ADP-dependent (S)-NAD(P)H-hydrate dehydratase (nnrD), Staphylococcus aureus

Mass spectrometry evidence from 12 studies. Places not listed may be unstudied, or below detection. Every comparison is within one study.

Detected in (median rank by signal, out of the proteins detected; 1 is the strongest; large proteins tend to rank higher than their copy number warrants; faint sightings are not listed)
- cultured cells  no. 930 of 1500 (9 studies, middle half 750 to 1000)

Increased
- Staphylococcus aureus USA300 JE2 strains grown in Mueller-Hinton broth; monensin-resistant mutant 2 vs susceptible parent strain: 1.6x (n=2)
- Staphylococcus aureus USA300 JE2 strains grown in Mueller-Hinton broth; monensin-resistant mutant 3 vs susceptible parent strain: 2.2x (n=2)
- Staphylococcus aureus USA300 JE2 strains grown in Mueller-Hinton broth; monensin-resistant mutant 4 vs susceptible parent strain: 1.9x (n=2)
- Staphylococcus aureus USA300 LAC wild-type cells grown in TSB; 500 µM 2,2-dipyridyl (6 h) vs untreated: 1.8x (n=3)

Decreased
- ciprofloxacin-resistant Staphylococcus aureus (strain NCTC 8325 background); A549 cell infection environment vs TSB medium: 1.7x (n=3)
- Staphylococcus aureus USA300 Lac (JE2) cells; 6 µM L15 (5 h) vs DMSO: 2.3x (n=4)
- Staphylococcus aureus JE2 (MRSA) cultures grown on agar; growth on bovine serum vs growth on BHI: 2.4x (n=5)